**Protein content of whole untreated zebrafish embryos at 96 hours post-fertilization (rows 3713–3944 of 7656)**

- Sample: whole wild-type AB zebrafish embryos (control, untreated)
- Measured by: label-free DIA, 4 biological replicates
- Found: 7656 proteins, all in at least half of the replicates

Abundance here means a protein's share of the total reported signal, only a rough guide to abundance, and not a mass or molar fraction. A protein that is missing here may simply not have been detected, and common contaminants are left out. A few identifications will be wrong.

3 beta-hydroxysteroid dehydrogenase 1 (cb723): 18 ppm; Epoxide hydrolase (ephx5): 18 ppm; Polypyrimidine tract-binding protein 1 (cb363): 18 ppm; LRRN4 C-terminal-like protein (si:ch1073-303k11.2): 18 ppm, seen in 3 of 4; Calcium-transporting ATPase (atp2a2): 18 ppm; TAF5 RNA polymerase II, TATA box binding protein (TBP)-associated factor (wu:fc38g05): 18 ppm; Calcium-transporting ATPase (PMCA2): 18 ppm; Dynactin subunit 1 (dctn1b): 18 ppm; TRAF-interacting protein with FHA domain-containing protein A (tifa): 18 ppm; Uncharacterized protein LOC503599 (zgc:113348): 18 ppm; Tumor protein D53 isoform X1 (tpd52l1): 18 ppm; BET1 homolog (si:ch211-262k23.5): 18 ppm; POU domain protein (brn-3b): 18 ppm; Atypical kinase COQ8A, mitochondrial (coq8a): 18 ppm; Polypyrimidine tract-binding protein 2a (zgc:113074): 18 ppm; Cytochrome P450, family 2, subfamily X, polypeptide 7 (cyp2x7): 18 ppm; Vasodilator-stimulated phosphoprotein (vasp): 18 ppm; aminoacyl-tRNA hydrolase (DKEY-34F16.3): 18 ppm; Pre-mRNA 3' end processing protein WDR33 isoform 1 (zgc:110570): 18 ppm; Ceramide-1-phosphate transfer protein (cptp): 18 ppm, seen in 3 of 4; Si:ch211-113g11.6 isoform X1 (si:ch211-113g11.6): 18 ppm; Inhibitor of growth protein (wu:fb11d09): 18 ppm.
SH3-domain GRB2-like 1a isoform X1 (sh3gl1a): 18 ppm; Prefoldin subunit 1 (pfdn1): 18 ppm; Glyoxylate reductase/hydroxypyruvate reductase (grhpr): 18 ppm; E74-like factor 2A (ets domain transcription factor) (zgc:91894): 18 ppm; Cell division cycle 40 homolog (S. cerevisiae) (zgc:86860): 18 ppm; Aldehyde dehydrogenase (zgc:103715): 18 ppm; Serine/threonine-protein phosphatase (ppp3cb): 18 ppm; Tripartite motif-containing 65 (trim65): 18 ppm; SAP30-binding protein (fb33d03): 18 ppm; non-specific protein-tyrosine kinase (pyk2): 18 ppm; Amine oxidase (aoc2): 18 ppm; Carbamoyl-phosphate synthase [ammonia], mitochondrial isoform X1 (cps1): 18 ppm; Pre-B-cell leukemia transcription factor-interacting protein 1 isoform X1 (pbxip1a): 18 ppm; Eukaryotic translation initiation factor 4 gamma 3 isoform X1 (eif4g3a): 18 ppm; ATP-dependent RNA helicase (ddx10): 18 ppm; Si:ch73-132f6.5 (lratb.1): 18 ppm; threonine--tRNA ligase (tarsl2): 18 ppm; Eukaryotic translation initiation factor 4 gamma 3 isoform X1 (eif4g3b): 18 ppm; Sodium/potassium-transporting ATPase subunit alpha (atp[a]1A2a): 18 ppm; Reversion-inducing cysteine-rich protein with Kazal motifs (reck): 18 ppm; Transmembrane protein 41B (tmem41b): 18 ppm; Im:7138535 (im:7138535): 18 ppm.
DNA-directed RNA polymerase II subunit RPB7 (polr2g): 18 ppm; Actin-related protein 10 (zgc:55635): 18 ppm; Thioredoxin domain-containing protein 17 (txndc17): 18 ppm; Myosin light chain 4 (im:7136900): 18 ppm; Acyl-coenzyme A oxidase (zgc:64087): 18 ppm; Nucleolar complex protein 2 homolog (id:ibd5110): 18 ppm; ATP-binding cassette, sub-family D (ALD), member 3b (si:dkey-61d19.3): 18 ppm; Rho-associated protein kinase (rock1): 18 ppm; Chaperone Ric-8B (ric8b): 18 ppm; FERM, RhoGEF and pleckstrin domain-containing protein 1 (farp1): 18 ppm; 39S ribosomal protein L18, mitochondrial (mrpl18): 18 ppm; Synapsin IIa (syn1): 18 ppm; RBR-type E3 ubiquitin transferase (wu:fa09c12): 18 ppm; leucine--tRNA ligase (lars2): 18 ppm; Atlastin GTPase 1 (fj46c01): 18 ppm; Signal recognition particle subunit SRP54 (srp54): 18 ppm; AP-1 complex subunit mu-1 (ap1m1): 18 ppm; Negative elongation factor E (nelfe): 18 ppm; Rab3 GTPase-activating protein non-catalytic subunit isoform X1 (rab3gap2): 18 ppm; N-acetylglucosamine-6-sulfatase (zgc:114066): 18 ppm; Sulfurtransferase (fa96h11): 18 ppm; peptidylprolyl isomerase (si:dz202l16.2): 18 ppm.
Translation initiation factor IF-2, mitochondrial (zgc:162191): 18 ppm; Phosphopantothenate--cysteine ligase (zgc:136566): 18 ppm; Vacuolar protein sorting 45 homolog (si:dkey-200h23.3): 18 ppm; procollagen-lysine 5-dioxygenase (lh2): 18 ppm; Tagln3 protein (tagln3): 18 ppm; Gamma-aminobutyric acid type B receptor subunit 1 (gabbr1a): 18 ppm; eIF-2B GDP-GTP exchange factor subunit epsilon (fd14g07): 18 ppm; Ubiquitin-fold modifier 1 (ufm1): 18 ppm; Adenosine deaminase RNA-specific B1a (adar2): 18 ppm; La ribonucleoprotein 6, translational regulator a (zgc:66107): 18 ppm; 2-hydroxyacyl-CoA lyase 2 (ilvbl): 18 ppm; RNA helicase (LOC563448): 18 ppm; Cadherin 26, tandem duplicate 1 (cdh26.1): 18 ppm; Cingulin-like (LOC101884022): 18 ppm; Inositol monophosphatase 3 (bpnt2): 18 ppm; dynamin GTPase (dnm2a): 18 ppm; Myotubularin-related protein 5 isoform X1 (wu:fj45d12): 18 ppm; Transcription initiation factor IIA subunit 2 (gtf2a2): 18 ppm; Ankyrin-2 isoform X1 (ank2a): 18 ppm; IQ motif-containing GTPase-activating protein 2 (fc20f09): 18 ppm; Striatin-interacting protein 1 homolog (strip1): 18 ppm; Prkrir protein (prkrir): 18 ppm.
Monocarboxylate transporter 1 (slc16a1): 18 ppm; LOC799537 protein (LOC799537): 18 ppm; Lissencephaly-1 homolog B (pafah1b1b): 18 ppm; CWF19-like protein 2 (cwf19l2): 18 ppm; GABA(A) receptor-associated protein-like 2 (GABARAPL2): 18 ppm; Stress-activated protein kinase JNK (mapk10): 18 ppm; RNA helicase (dhx8): 18 ppm; Neural cell adhesion molecule L1.1 (nadl1.1): 18 ppm; Mitochondrial import inner membrane translocase subunit TIM14 (dnajc19): 18 ppm; Calcium-transporting ATPase (atp2a3): 18 ppm; RNA-binding motif protein 26 (rbm26): 18 ppm; low-density lipoprotein receptor-related protein 1 (lrp1aa): 18 ppm; C-1-tetrahydrofolate synthase, cytoplasmic (mthfd1a): 18 ppm; Eukaryotic elongation factor 2 kinase (cb365): 17 ppm; Kinesin light chain (klc1a): 17 ppm; DNA helicase (chd1): 17 ppm; Zgc:161969 (wu:fb98h02): 17 ppm; Ras-associated and pleckstrin homology domains-containing protein 1 isoform X1 (raph1a): 17 ppm; Golgin subfamily A member 4 isoform X1 (golga4): 17 ppm; Diphosphomevalonate decarboxylase (mvd): 17 ppm; Protein ILRUN (ilrun): 17 ppm; Serine peptidase inhibitor, Kunitz type 1 b precursor (spint1b): 17 ppm.
Bromodomain-containing 2a (brd2): 17 ppm; Serine/threonine protein kinase 26 (zgc:175288): 17 ppm; Hydrolase RBBP9 (si:ch211-258l4.7): 17 ppm; Signal transducer and activator of transcription (stat5.2): 17 ppm; Dystonin (dst): 17 ppm; Nuclear receptor corepressor 2 isoform X1 (ncor2): 17 ppm; Calcium-transporting ATPase (atp2b1a): 17 ppm; Hydroxyacid-oxoacid transhydrogenase, mitochondrial (zgc:77479): 17 ppm; Glutathione peroxidase (gpx1a): 17 ppm; phosphoserine phosphatase (zgc:112414): 17 ppm; Four and a half LIM domains 2b (zgc:103466): 17 ppm; Mitochondrial glutamate carrier 1-like (si:dkey-201c1.2): 17 ppm; Flotillin (zgc:64103): 17 ppm; Cation-dependent mannose-6-phosphate receptor precursor (MPR46): 17 ppm; Mitochondrial dicarboxylate carrier (slc25a10): 17 ppm; Protein virilizer homolog isoform X1 (si:ch211-79l20.4): 17 ppm; Mucin-5AC-like isoform X1 (si:cabz01007794.1): 17 ppm; LisH domain-containing protein C1711.05-like isoform X1 (si:ch73-308l14.2): 17 ppm; D-dopachrome decarboxylase (zgc:86714): 17 ppm; Striatin-4 (strn4): 17 ppm; RNA-binding protein 28 (zgc:56258): 17 ppm; Sorting and assembly machinery component 50 homolog B (samm50b): 17 ppm.
Insulin-like growth factor 2 mRNA-binding protein 2 (crfb14): 17 ppm; Lymphocyte enhancer binding factor 1 (lef1): 17 ppm; Oxidoreductase NAD-binding domain-containing protein 1 (oxnad1): 17 ppm; Tight junction protein 3 (cb766): 17 ppm; Laminin alpha 4 (si:busm1-189a20.2): 17 ppm; Chromobox homolog 1b (HP1 beta homolog Drosophila) (zgc:86924): 17 ppm; Choline dehydrogenase (chdh): 17 ppm; Cohesin subunit SA (stag1b): 17 ppm; Nucleosome-remodeling factor subunit BPTF isoform X1 (bptf): 17 ppm; FinTRIM family, member 82 (si:dkey-252h13.6): 17 ppm; BTB/POZ domain-containing protein kctd15 (kctd15): 17 ppm; Acyl-CoA-binding protein isoform 1 (zgc:77734): 17 ppm; La-related protein 4B isoform X1 (larp4b): 17 ppm; Carnitine O-acetyltransferase-like (zgc:154046): 17 ppm; Oxysterol-binding protein (osbpl2a): 17 ppm; Brother of CDO (wu:fa16d03): 17 ppm; Dpy-19-like 1, like (H. sapiens) (kiaa0877l): 17 ppm; Golgin subfamily A member 2 (golga2): 17 ppm; NudC domain containing 3 (zgc:77067): 17 ppm; Acetoacetyl-CoA synthetase (aacs): 17 ppm; Apoptosis-inducing factor 2 (im:6904058): 17 ppm; BUB3-interacting and GLEBS motif-containing protein ZNF207 isoform X1 (znf207b): 17 ppm.
Hematological and neurological expressed 1-like protein (fc04g11): 17 ppm; Msx2-interacting protein isoform X1 (wu:fb69f10): 17 ppm; Apoptosis-antagonizing transcription factor (cb109): 17 ppm; Myocilin (zgc:136645): 17 ppm; Deoxyribodipyrimidine photo-lyase (zgc:66475): 17 ppm; Endothelial cell-selective adhesion molecule isoform X1 (esamb): 17 ppm; WD repeat-containing protein 7 (wdr7): 17 ppm; Cyclin-dependent kinase 2 (wu:fa10c02): 17 ppm; Lysosomal-associated membrane protein 1 precursor (fa56f11): 17 ppm; Mitogen-activated protein kinase 12 (mapk12): 17 ppm; Lipase (fb73g06): 17 ppm; Strawberry notch homolog 2a (sb:eu274): 17 ppm; RAB25, member RAS oncogene family b (rab25): 17 ppm; Pyruvate dehydrogenase phosphatase regulatory subunit, mitochondrial (si:cabz01113374.3): 17 ppm; Heat shock factor protein 1 isoform X1 (HSF): 17 ppm; Ubiquitin carboxyl-terminal hydrolase 47 (usp47): 17 ppm; Phosphatidylcholine transfer protein (LOC566726): 17 ppm; Protein kinase, AMP-activated, beta 1 non-catalytic subunit, b (prkab1): 17 ppm; STAM-binding protein-like A (stambpa): 17 ppm, seen in 3 of 4; Fucosyltransferase (zgc:171333): 17 ppm; E3 ubiquitin-protein ligase PPP1R11 (ppp1r11): 17 ppm; KIF-binding protein (kifbp): 17 ppm.
Trypsinogen 1b (si:ch73-103b2.3): 17 ppm; Popeye domain-containing 2 (popdc2): 17 ppm; isopentenyl-diphosphate Delta-isomerase (zgc:114138): 17 ppm; Outer mitochondrial transmembrane helix translocase (atad1b): 17 ppm; Dedicator of cytokinesis 1 (dock1): 17 ppm; N-alpha-acetyltransferase 40 (naa40): 17 ppm; Kynurenine/alpha-aminoadipate aminotransferase, mitochondrial (aadat): 17 ppm; NADH dehydrogenase (Ubiquinone) complex I, assembly factor 6 (ndufaf6): 17 ppm; Protein tweety homolog (ttyh1): 17 ppm; SUMO-conjugating enzyme UBC9-A (ube2ia): 17 ppm; phosphatidylinositol-3-phosphatase (mtmr7b): 17 ppm; Polynucleotide 5'-hydroxyl-kinase NOL9 (nol9): 17 ppm; Alpha A crystallin (wu:fc06h04): 17 ppm; 2-oxoadipate dehydrogenase complex component E1 (dhtkd1): 17 ppm; Thrombospondin-3b (thbs3b): 17 ppm; Allograft inflammatory factor 1-like (DKEY-35I22.4): 17 ppm; KH domain-containing, RNA-binding, signal transduction-associated protein 3 (khdrbs3): 17 ppm; Si:ch211-175m2.5 (si:ch211-175m2.5): 17 ppm; Retinoblastoma-binding protein 5 isoform X1 (rbbp5): 17 ppm; Tetraspanin (cd82): 17 ppm, seen in 3 of 4; Glutathione S-transferase kappa (gstk1): 17 ppm; A kinase (PRKA) anchor protein 1b (akap1): 17 ppm.
Stromal cell-derived factor 2 (zgc:66291): 17 ppm; Coiled-coil and C2 domain-containing protein 1A isoform X1 (cc2d1a): 17 ppm; ATP-dependent Clp protease proteolytic subunit (wu:fj37a05): 17 ppm; Histone deacetylase 3 (hdac3): 17 ppm; Nucleoporin p54 isoform X1 (nup54): 17 ppm; NLR family CARD domain-containing protein 3-like (si:dkey-264f17.2): 17 ppm; Copine III (zgc:55622): 17 ppm; dolichyl-phosphate beta-glucosyltransferase (wu:fk42e01): 17 ppm; Exportin-6 (xpo6): 17 ppm; Desmoglein-2.1 (dsg2.1): 17 ppm; Proteolipid protein 2 (fj47d05): 17 ppm; Mitochondrial ribosome recycling factor (zgc:91914): 17 ppm; Ca8 protein (zgc:110118): 17 ppm; Pentraxin family member (si:ch211-270n8.1): 17 ppm; methylcrotonoyl-CoA carboxylase (im:7143041): 17 ppm; ADP-ribosylation factor-binding protein GGA1 (fb33h10): 17 ppm; tRNA (adenine(58)-N(1))-methyltransferase catalytic subunit TRMT61A (zgc:86657): 17 ppm; Methionine adenosyltransferase 2 subunit beta (mat2b): 17 ppm; Nestin (nes): 17 ppm; Small ribosomal subunit protein uS12m (si:dkey-17e16.10): 17 ppm; Alanyl-tRNA editing protein Aarsd1 (aarsd1): 17 ppm; Tudor domain-containing protein 3 (tdrd3): 17 ppm.
Complexin 2 (cplx2b): 17 ppm; Pleckstrin homology domain-containing family A member 6 isoform X1 (plekha6): 17 ppm; Aldo-keto reductase family 1 member A1-A (akr1a1a): 17 ppm; Myosin, light chain 9b, regulatory (myl9): 17 ppm; Conserved oligomeric Golgi complex subunit 7 (zgc:153470): 17 ppm; protein-tyrosine-phosphatase (ptprsa): 17 ppm; Striatin (strn): 17 ppm; Phosphatidylinositol 3,4,5-trisphosphate 3-phosphatase and dual-specificity protein phosphatase PTEN (fa11a08): 17 ppm; Enoyl-[acyl-carrier-protein] reductase, mitochondrial (mecr): 17 ppm; Rab-like protein 6 isoform X1 (rabl6b): 17 ppm; Synapsin III (syn3): 17 ppm; MAGUK p55 scaffold protein 2a (zgc:171280): 17 ppm.